# Danio rerio Spectrin beta chain (sptbn1)

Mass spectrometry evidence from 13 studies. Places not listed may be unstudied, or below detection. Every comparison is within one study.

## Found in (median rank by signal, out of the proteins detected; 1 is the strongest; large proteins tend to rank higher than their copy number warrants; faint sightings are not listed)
larva [no. 120 of 3700 (2 studies, 120 to 130)]
eye [no. 110 of 2700 (1 study)]
larval trunk [no. 340 of 5700 (1 study)]
telencephalon [no. 190 of 700 (1 study)]
tectum and habenula [no. 220 of 720 (1 study)]
gastrointestinal tract [no. 340 of 1700 (1 study)]
medulla oblongata [no. 210 of 580 (1 study)]
embryo [no. 860 of 4600 (2 studies, 750 to 970)]
sperm [no. 900 of 4700 (1 study)]
testis [no. 480 of 1100 (1 study)]
liver [no. 1500 of 5200 (1 study)]

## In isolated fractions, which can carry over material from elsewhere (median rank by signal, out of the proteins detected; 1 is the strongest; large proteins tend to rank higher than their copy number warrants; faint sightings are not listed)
retina photoreceptors, outer segments [no. 32 of 1000 (1 study)]
lens, nucleus [no. 240 of 1500 (1 study)]
lens, cortex [no. 370 of 1600 (1 study)]

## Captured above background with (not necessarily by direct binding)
ventricles of adult zebrafish hearts; half-decellularized vs native whole ventricles: quantified only in half decellularized (n=3)

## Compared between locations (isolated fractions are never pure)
lens of adult wild-type AB zebrafish; lens nucleus vs lens cortex: 2× higher (n=3)